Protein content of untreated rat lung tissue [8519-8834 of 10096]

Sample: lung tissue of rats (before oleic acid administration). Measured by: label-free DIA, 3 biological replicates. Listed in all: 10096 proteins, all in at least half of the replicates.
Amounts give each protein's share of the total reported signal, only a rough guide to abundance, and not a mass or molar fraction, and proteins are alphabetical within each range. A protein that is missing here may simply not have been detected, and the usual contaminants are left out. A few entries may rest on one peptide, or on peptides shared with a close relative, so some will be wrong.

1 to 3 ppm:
* Abcc5 ATP-binding cassette sub-family C member 5 [Q9QYM0]
* Abcg2 Broad substrate specificity ATP-binding cassette transporter ABCG2 [Q80W57]
* Abhd2 Abhydrolase domain containing 2, acylglycerol lipase [D4A7W1]
* Ace3 Angiotensin-converting enzyme [M0RB66]
* Acer3 Alkaline ceramidase [A0A8I6ADP7]
* Actr6 Actin related protein 6 [A0A8I6AE58]
* Acvr2a Activin receptor type-2A [P38444]
* Adamts2 ADAM metallopeptidase with thrombospondin type 1 motif, 2 [D3ZTE7]
* Adgrl1 Adhesion G protein-coupled receptor L1 [O88917]
* Aebp2 AE binding protein 2 [A0A8I6A054]
* Agr3 Anterior gradient 3, protein disulphide isomerase family member [D3ZIF1]
* Akap11 A-kinase anchor protein 11 [Q62924]
* Aldh1l2 10-formyltetrahydrofolate dehydrogenase [A0A8I5ZRH3]
* Alpk3 Alpha-kinase 3 [D3ZH28]
* Amer1 APC membrane recruitment protein 1 [D3ZCP6]
* Ankrd52 Ankyrin repeat domain 52 [A0A8I6G706]
* Appbp2 Amyloid protein-binding protein 2 [A5HK05]
* Aqp4 Aquaporin-4 [P47863]
* Arhgap22 Rho GTPase activating protein 22 [A0A8I6APD0]
* Arhgap8 Rho GTPase activating protein 8 [Q6AYD8]
* Arln Sarcoplasmic/endoplasmic reticulum calcium ATPase regulator ARLN [Q498U0]
* Armcx1 Armadillo repeat-containing X-linked protein 1 [Q5U310]
* Asap3 ArfGAP with SH3 domain, ankyrin repeat and PH domain 3 [M0R5J1]
* Asb3 Ankyrin repeat and SOCS box-containing 3 [D3ZJN4]
* Atf6b Activating transcription factor 6 beta [F7ERH6]
* Atg101 Autophagy-related protein 101 [Q6AY69]
* Atp10b Phospholipid-transporting ATPase [D4A4W5]
* Atp2c2 Calcium-transporting ATPase type 2C member 2 [Q8R4C1]
* Atp5mk ATP synthase F(0) complex subunit k, mitochondrial [Q9JJW3]
* B4galt3 Beta-1,4-galactosyltransferase 3 [Q6P768]
* Bap1 Ubiquitin carboxyl-terminal hydrolase BAP1 [D3ZHS6]
* Bbc3 Bcl-2-binding component 3 [Q80ZG6]
* Bicra BRD4 interacting chromatin remodeling complex associated protein [D3ZQW8]
* Bmf Bcl-2-modifying factor [Q8K589]
* Bmx Tyrosine-protein kinase [F1LVI0]
* C10h17orf58 Similar to human chromosome 17 open reading frame 58 [D3ZWY4]
* C19h16orf87 Similar to RIKEN cDNA 4921524J17 [B2RZC8]
* C2h3orf33 Similar to human chromosome 3 open reading frame 33 [A0A0G2K3F1]
* Casp4 Caspase 4 [E9PSM0]
* Cblc E3 ubiquitin-protein ligase CBL-C [G3V8H4]
* Ccbe1 Collagen and calcium binding EGF domains 1 [A0A8I6AR48]
* Ccdc117 Coiled-coil domain-containing protein 117 [Q5M9G5]
* Ccdc149 Coiled-coil domain containing 149 [F1LVF5]
* Ccdc97 Coiled-coil domain containing 97 [D4A4L2]
* Cd84 CD84 molecule [F1M0B5]
* Cdadc1 Cytidine and dCMP deaminase domain containing 1 [A0A8I6A0N0]
* Cdin1 CDAN1-interacting nuclease 1 [D3ZYC4]
* Cdkn1a Cyclin-dependent kinase inhibitor 1A [A0A8I5ZZ18]
* Cep290 Centrosomal protein 290 [A0A0G2K715]
* Cers1 Ceramide synthase 1 [F7F646]
* Cers5 Ceramide synthase 5 [D4AA91]
* Cfap410 Cilia and flagella associated protein 410 [Q5RKG5]
* Cfap91 Cilia- and flagella-associated protein 91 [D3ZBC9]
* Cftr Cystic fibrosis transmembrane conductance regulator [P34158]
* Chfr E3 ubiquitin-protein ligase CHFR [A0A8J8XDG1]
* Chga Chromogranin-A [P10354]
* Chp2 Calcineurin B homologous protein 2 [Q810D1]
* Chst7 Carbohydrate sulfotransferase 7 [Q6XQG8]
* Clnk Cytokine-dependent hematopoietic cell linker [A0A096MKD7]
* Cmya5 Cardiomyopathy associated 5 [M0R557]
* Cnksr3 Connector enhancer of kinase suppressor of ras 3 [Q5SGD7]
* Cntrob Centrobin, centriole duplication and spindle assembly protein [B2BKY8]
* Cracdl CRACD like [A0A8I6AQQ3]
* Cramp1 Cramped chromatin regulator homolog 1 [D3ZNU3]
* Ctnnbip1 Catenin, beta-interacting protein 1 [Q4KM58]
* Cuedc1 CUE domain containing 1 [Q5PQP8]
* D430041D05Rikl RIKEN cDNA D430041D05 gene [A0A8I6GJS5]
* Dclk2 Serine/threonine-protein kinase DCLK2 [Q5MPA9]
* Ddx49 RNA helicase [E9PTF0]
* Dhx34 DExH-box helicase 34 [M0R9X1]
* Dmpk non-specific serine/threonine protein kinase [A0A8I6ANX6]
* Drosha ribonuclease III [E9PTR3]
* Dscc1 Sister chromatid cohesion protein DCC1 [D4ACA3]
* Dusp6 Dual specificity protein phosphatase 6 [Q64346]
* Dxo Decapping and exoribonuclease protein [Q6MG77]
* Dydc2 DPY30 domain containing 2 [F8WFN8]
* Eeig1 Estrogen-induced osteoclastogenesis regulator 1 [M0RAC2]
* Eepd1 Endonuclease/exonuclease/phosphatase family domain-containing protein 1 [Q5XI74]
* Efhc2 EF-hand domain-containing family member C2 [D3ZKF6]
* Efna5 Ephrin-A5 [P97605]
* Elac1 ElaC ribonuclease Z 1 [D3ZB91]
* Elovl1 Elongation of very long chain fatty acids protein 1 [A0A1B0GWP1]
* ENSRNOG00000063713 Ig-like domain-containing protein [A0A8I6AKH5]
* ENSRNOG00000063876 Ig-like domain-containing protein [A0A8I6ASA2]
* ENSRNOG00000064838 DNA mismatch repair protein Msh3 [A0A8I5YC19]
* ENSRNOG00000066926 Ig-like domain-containing protein [A0A8I5ZLU0]
* ENSRNOG00000067067 Uncharacterized protein [A0A8I6GEF2]
* ENSRNOG00000070657 SAYSvFN domain-containing protein [A0A8I6AIB5]
* Eola2 Endothelium and lymphocyte associated ASCH domain 2 [D3ZPT1]
* Epc2 Enhancer of polycomb homolog [D4ADG5]
* Ercc6l ERCC excision repair 6 like, spindle assembly checkpoint helicase [D4A0G9]
* Fam117a Family with sequence similarity 117, member A [A0A0G2QC58]
* Fam234b Protein FAM234B [D3ZWJ9]
* Fap Fibroblast activation protein, alpha [Q8R492]
* Fbxl17 F-box and leucine-rich repeat protein 17 [D3ZVD0]
* Fcgr3 Low affinity immunoglobulin gamma Fc region receptor III [P27645]
* Fcrla Fc receptor-like A [Q3B8P2]
* Fgd1 FYVE, RhoGEF and PH domain containing 1 [A0A8I5ZMG2]
* Fhip1a FHF complex subunit HOOK interacting protein 1A [A0A8I6GM32]
* Fitm1 Fat storage-inducing transmembrane protein 1 [D3ZIQ3]
* Flcn Folliculin [Q76JQ2]
* Foxf2 Forkhead box F2 [A0A8I6A016]
* Ftl1 Ferritin light chain 1 [P02793]
* Furin Furin [P23377]
* Fzd6 Frizzled-6 [G3V6L1]
* Galnt12 Polypeptide N-acetylgalactosaminyltransferase [D4A849]
* Gch1 GTP cyclohydrolase 1 [P22288]
* Gdpd2 Glycerophosphodiester phosphodiesterase domain containing 2 [D3Z9K9]
* Ghr Growth hormone receptor [P16310]
* Gjc1 Gap junction gamma-1 protein [A4GG66]
* Gli4 GLI family zinc finger 4 [A0A8I6G3Y8]
* Glt8d2 Glycosyltransferase 8 domain containing 2 [A0A8I6AAY8]
* Gnptab N-acetylglucosamine-1-phosphate transferase subunits alpha and beta [D3ZKE0]
* Gsap Gamma-secretase activating protein [A0A0G2JWZ3]
* Gtpbp6 GTP binding protein 6 (putative) [A0A8I5ZU18]
* Haus1 HAUS augmin-like complex subunit 1 [Q9R0A8]
* Haus4 HAUS augmin-like complex, subunit 4 [Q6AYC0]
* Haus7 HAUS augmin-like complex, subunit 7 [A0A0G2JYQ1]
* Haus8 HAUS augmin-like complex subunit 8 [Q5BK57]
* Hecw2 HECT-type E3 ubiquitin transferase [D4ADD3]
* Hexd beta-N-acetylhexosaminidase [F1LR76]
* Ift43 Intraflagellar transport 43 [A0A8I5ZRK4]
* Igf1 Insulin-like growth factor 1 [P08025]
* Il17rd Interleukin 17 receptor D [D3ZGQ0]
* Il1r1 Interleukin-1 receptor type 1 [Q02955]
* Il3ra Interleukin 3 receptor subunit alpha [E9PSX4]
* Il6r Interleukin-6 receptor subunit alpha [P22273]
* Ing1 Inhibitor of growth protein [B2GVA7]
* Irf6 Interferon regulatory factor 6 [D4AAV0]
* Itgb1bp1 Integrin subunit beta 1 binding protein 1 [A6HAV6]
* Jag1 Protein jagged-1 [Q63722]
* Jmjd6 Bifunctional arginine demethylase and lysyl-hydroxylase JMJD6 [Q6AYK2]
* Katnbl1 Katanin regulatory subunit B1 like 1 [B1WBZ9]
* Kctd5 BTB/POZ domain-containing protein KCTD5 [B5DEL1]
* Kdm2b [histone H3]-dimethyl-L-lysine(36) demethylase [A0A8I6ABR9]
* Kel Kell metallo-endopeptidase (Kell blood group) [F1M761]
* Kif1a Kinesin-like protein KIF1A [F1M4A4]
* Klf11 KLF transcription factor 11 [E9PTS6]
* Klhl20 Kelch-like protein 20 [D3Z8N4]
* Lilrb3a/Lilrb3b Leukocyte immunoglobulin-like receptor subfamily B member 3A [C0HJX2]
* Lin52 Protein lin-52 homolog [D4A6T8]
* Lin54 Protein lin-54 homolog [Q641Z1]
* Lrp10 LDL receptor related protein 10 [F7F3K1]
* Lrrc18 Leucine-rich repeat-containing protein 18 [Q66HD6]
* Lrrn1 Leucine-rich repeat neuronal protein 1 [Q32Q07]
* Ltbr Lymphotoxin beta receptor [A0A8I6GJT5]
* Ltv1 Protein LTV1 homolog [Q68FR7]
* Lyrm2 LYR motif-containing protein 2 [B2GV91]
* Map3k8 Mitogen-activated protein kinase kinase kinase 8 [Q63562]
* Mast2 non-specific serine/threonine protein kinase [A0A8I5ZMP0]
* Med8 Mediator of RNA polymerase II transcription subunit 8 [A0A8I6AIE4]
* Mettl21a Protein N-lysine methyltransferase METTL21A [D4A8Z5]
* Mettl25 Methyltransferase like 25 [A0A8I6GC39]
* Mgat5 Alpha-1,6-mannosylglycoprotein 6-beta-N-acetylglucosaminyltransferase A [Q08834]
* Mid2 RING-type E3 ubiquitin transferase [A0A0G2JWJ3]
* Mki67 Marker of proliferation Ki-67 [D4A0Y6]
* Mpzl1 Myelin protein zero-like protein 1 [Q6AYT8]
* Mrps18b Small ribosomal subunit protein mS40 [F6Q5K7]
* Msr1 Macrophage scavenger receptor 1 [D3ZDS2]
* Mt2 Metallothionein-2 [P04355]
* Mthfsd Methenyltetrahydrofolate synthase domain-containing protein [A0A8I5ZVM1]
* Mtrf1 Mitochondrial translation release factor 1 [M0RDC8]
* Mtrf1l Peptide chain release factor 1-like, mitochondrial [Q4V7E5]
* Mturn Maturin [Q5XI20]
* Myo19 Myosin XIX [D3Z8I9]
* N4bp2 NEDD4 binding protein 2 [A0A8I6GHF3]
* Nadsyn1 Glutamine-dependent NAD(+) synthetase [Q812E8]
* Naip5 NLR family, apoptosis inhibitory protein 5 [A0A8I6GLQ4]
* Ncaph2 Condensin-2 complex subunit H2 [Q4V8I2]
* Ncoa3 Nuclear receptor coactivator 3 [Q9EPU2]
* Nek4 non-specific serine/threonine protein kinase [A0A8I6A574]
* Nfatc3 Nuclear factor of activated T-cells, cytoplasmic 3 [A0A0G2JTY4]
* Nfx1 Nuclear transcription factor, X-box binding 1 [D4AE50]
* Nkd1 Protein naked cuticle homolog [D4AAV5]
* Nlrc4 NLR family CARD domain-containing protein 4 [F1M649]
* Nlrp3 NACHT, LRR and PYD domains-containing protein 3 [D4A523]
* Noc4l Nucleolar complex protein 4 homolog [Q5I0I8]
* Nsd3 Nuclear receptor binding SET domain protein 3 [A0A0G2K001]
* Nsl1 NSL1 component of MIS12 kinetochore complex [F1M3N2]
* Nsmce2 E3 SUMO-protein ligase NSE2 [Q4V8A0]
* Ntrk2 BDNF/NT-3 growth factors receptor [Q63604]
* Odad1 Outer dynein arm-docking complex subunit 1 [B1H228]
* Olfm1 Noelin [Q62609]
* Orai3 Protein orai-3 [Q6AXR8]
* Otud3 ubiquitinyl hydrolase 1 [D4A7M3]
* Otud5 OTU domain-containing protein 5 [Q2YDU3]
* Pbx2 PBX homeobox 2 [Q6MG87]
* Pcdh19 Protocadherin 19 [A0A0G2K8I5]
* Pcdh7 Protocadherin 7 [A6IJE8]
* Pcsk7 Proprotein convertase subtilisin/kexin type 7 [Q62849]
* Pde7b Phosphodiesterase [Q8VIE4]
* Pdk4 [Pyruvate dehydrogenase (acetyl-transferring)] kinase isozyme 4, mitochondrial [O54937]
* Pex2 Peroxisome biogenesis factor 2 [P24392]
* Pigx GPI alpha-1,4-mannosyltransferase I, stabilizing subunit [Q60GF7]
* Pja2 E3 ubiquitin-protein ligase Praja-2 [Q63364]
* Pkhd1l1 PKHD1 like 1 [D4A9R2]
* Plekhg3 Pleckstrin homology and RhoGEF domain containing G3 [D3ZA21]
* Pmf1 Polyamine-modulated factor 1 [D3ZEH8]
* Poc1b POC1 centriolar protein homolog B [D3ZW91]
* Pole4 DNA polymerase epsilon 4, accessory subunit [D3Z9P5]
* Ppp1r3a Protein phosphatase 1, regulatory subunit 3A [D3ZM60]
* Prdm11 PR/SET domain 11 [D4A985]
* Prdm16 PR/SET domain 16 [A0A096MKA6]
* Prickle3 Prickle homolog 3 (Drosophila) [Q5U2Q0]
* Proser3 Proline and serine rich 3 [F7ELW7]
* Psmg1 Proteasome assembly chaperone 1 [A0A8I6A4K6]
* Pwwp3a PWWP domain-containing DNA repair factor 3A [B1H224]
* Q5BK39 Transmembrane protein C16orf54 homolog
* Q6AXP1 Uncharacterized protein C19orf44 homolog
* Qrsl1 Glutamyl-tRNA(Gln) amidotransferase subunit A, mitochondrial [Q5FWT5]
* Rassf1 Ras association domain family member 1 [Q5FAQ9]
* Recql5 ATP-dependent DNA helicase Q5 [D4ACP5]
* Rhbdd3 Rhomboid domain-containing protein 3 [Q642B3]
* Rlim RING-type E3 ubiquitin transferase [Q4V889]
* Rnase2 Pre-eosinophil-associated ribonuclease-2 [Q5WN11]
* Rnd3 Rho-related GTP-binding protein RhoE [Q6SA80]
* Rnf115 RING-type E3 ubiquitin transferase [D3ZB96]
* Rnf149 Ring finger protein 149 [D3ZI66]
* Rnf187 E3 ubiquitin-protein ligase RNF187 [D3Z8N2]
* Romo1 Reactive oxygen species modulator 1 [D4A742]
* Rps6ka2 Ribosomal protein S6 kinase [F1M7N7]
* Rsad1 Radical S-adenosyl methionine domain-containing protein [A0A8I6AFK0]
* Rsbn1 Round spermatid basic protein 1 [D4A1U7]
* Rsl24d1 Probable ribosome biogenesis protein RLP24 [Q6P6G7]
* Rsrp1 Arginine/serine-rich protein 1 [Q5U2S0]
* Rtn4rl2 Reticulon-4 receptor-like 2 [Q80WD1]
* Rundc1 RUN domain containing 1 [A0A8I6AEI2]
* Secisbp2 Selenocysteine insertion sequence-binding protein 2 [Q9QX72]
* Serinc5 Serine incorporator 5 [Q63175]
* Serpine1 Plasminogen activator inhibitor 1 [P20961]
* Sfxn5 Sideroflexin-5 [Q8CFD0]
* Sgtb Small glutamine-rich tetratricopeptide repeat-containing protein beta [Q80W98]
* Sh2b2 SH2B adapter protein 2 [Q9Z200]
* Siah1 E3 ubiquitin-protein ligase SIAH1 [Q920M9]
* Slc15a3 Solute carrier family 15 member 3 [Q924V4]
* Slc16a11 Solute carrier family 16, member 11 [A0A8I6ARJ5]
* Slc25a25 Mitochondrial adenyl nucleotide antiporter SLC25A25 [Q8K3P6]
* Slc25a28 Solute carrier family 25 member 28 [G3V865]
* Slc2a5 Solute carrier family 2, facilitated glucose transporter member 5 [P43427]
* Slc2a6 Solute carrier family 2 member 6 [D3ZLC4]
* Slc35e2b Solute carrier family 35, member E2B [D4A0R5]
* Slc35e4 Solute carrier family 35 member E4 [Q5RKL7]
* Slc41a1 Solute carrier family 41 member [D3ZM22]
* Slitrk6 SLIT and NTRK-like family, member 6 [D3ZP44]
* Smim7 Small integral membrane protein 7 [B0BN70]
* Smyd2 N-lysine methyltransferase SMYD2 [Q7M6Z3]
* Smyd4 SET and MYND domain-containing protein 4 [D4AEC7]
* Snupn Snurportin-1 [Q68FP5]
* Sox18 SRY-box transcription factor 18 [Q4V7E4]
* Spag8 Sperm associated antigen 8 [F7EV11]
* Spc25 Kinetochore protein Spc25 [Q5M856]
* Spns2 SPNS lysolipid transporter 2, sphingosine-1-phosphate [D3ZPS4]
* Spsb2 SPRY domain-containing SOCS box protein 2 [Q5M877]
* Srfbp1 Serum response factor-binding protein 1 [Q66H19]
* St6gal1 Beta-galactoside alpha-2,6-sialyltransferase 1 [P13721]
* St6galnac2 alpha-N-acetylgalactosaminide alpha-2,6-sialyltransferase [Q6ZYN8]
* Stk36 non-specific serine/threonine protein kinase [A0A8I5Y8C3]
* Sulf2 Extracellular sulfatase [A0A8I6A3G4]
* Supt7l SPT7 like, STAGA complex subunit gamma [A6HA51]
* Syt5 Synaptotagmin-5 [P47861]
* Tada2b Transcriptional adapter [F7EYV9]
* Tbkbp1 TANK-binding kinase 1-binding protein 1 [Q6DG50]
* Tcap Titin-cap [A0A8I6ANG8]
* Tcf12 Transcription factor 12 [P51514]
* Tekt2 Tektin-2 [Q6AYM2]
* Tfb1m Dimethyladenosine transferase 1, mitochondrial [Q811P6]
* Tfb2m Dimethyladenosine transferase 2, mitochondrial [Q5U2T7]
* Tfdp1 Transcription factor [A0A0G2JXN0]
* Tgfb2 Transforming growth factor beta-2 proprotein [Q07257]
* Tha1 Threonine aldolase 1 [A0A8I6GL69]
* Thoc7 THO complex subunit 7 homolog [A0A8I6ABD9]
* Tia1 TIA1 cytotoxic granule-associated RNA binding protein [A0A8I6AKZ8]
* Timp1 Metalloproteinase inhibitor 1 [P30120]
* Tirap Toll/interleukin-1 receptor domain-containing adapter protein [D3ZXA5]
* Tlr13 Toll-like receptor 13 [A0A0U1RS05]
* Tlr4 Toll-like receptor 4 [Q9QX05]
* Tmem116 Transmembrane protein 116 [F1LRF5]
* Tmem167b Protein kish [D3ZSX4]
* Tomm5 Translocase of outer mitochondrial membrane 5 [A0A1B0GWY3]
* Tpgs1 Tubulin polyglutamylase complex subunit 1 [D4A463]
* Traf4 TNF receptor-associated factor [B1WC90]
* Trim59 Tripartite motif-containing 59 [B5DF13]
* Trmt10a tRNA methyltransferase 10 homolog A [Q4KLI2]
* Trmt13 tRNA:m(4)X modification enzyme TRM13 [B2GV29]
* Tsen15 tRNA splicing endonuclease subunit 15 [A0A0G2K1V3]
* Tspan6 Tetraspanin [B0BN20]
* Ttc8 Tetratricopeptide repeat domain 8 [A0A1P8YVD0]
* Tubgcp5 Gamma-tubulin complex component [D4A2A9]
* Txlnb Taxilin beta [A0A0G2K2T1]
* Txndc16 Thioredoxin domain containing 16 [D3ZQK4]
* Tyw5 tRNA-yW synthesizing protein 5 [D3ZY75]
* Ubxn10 UBX domain protein 10 [G3V606]
* Unkl Unk like zinc finger [D4A3S7]
* Usp18 ubiquitinyl hydrolase 1 [Q6AYC7]
* Utp4 Cirrhosis, autosomal recessive 1A (Human) [Q5I0C9]
* Veph1 Ventricular zone-expressed PH domain-containing protein homolog 1 [Q5PQS3]
* Wdr3 WD repeat domain 3 [D4A106]
* Wdr46 WD repeat domain 46 [A0A8I6A412]
* Wdr83 WD repeat domain-containing protein 83 [Q5BLX8]
* Whamm WASP homolog associated with actin, golgi membranes and microtubules [D3ZKN4]
* Wipf3 WAS/WASL-interacting protein family member 3 [Q9Z0G8]
* Xkr4 XK-related protein 4 [Q5GH59]
* Xpa XPA, DNA damage recognition and repair factor [A0A8I6G6T5]
* Zbtb11 Zinc finger and BTB domain containing 11 [D3ZDP9]
* Zc3h10 Zinc finger CCCH type containing 10 [D3ZLM7]
* Zc3hav1l Zinc finger CCCH-type containing, antiviral 1 like [D3ZIC9]
* Zfp281 Zinc finger protein 281 [Q5XI48]
* Zfp358 Zinc finger protein 358 [D3ZRG3]
* Zfp446 Zinc finger protein 446 [A0A8I5ZPP3]
* Zfp532 Zinc finger protein 532 [A0A8I6A3F9]
* Zfp62 Zinc finger protein 62 [A0A0G2K5I8]
* Zfp800 Zinc finger protein 800 [D3ZPQ4]
* Zmynd11 Zinc finger, MYND-type containing 11 [A0A8I6B3K8]
* Znf260 Zinc finger protein 260 [Q62981]
* Znf622 Cytoplasmic 60S subunit biogenesis factor ZNF622 [Q7TM96]
* Znrf1 E3 ubiquitin-protein ligase ZNRF1 [A0A8I5ZUZ1]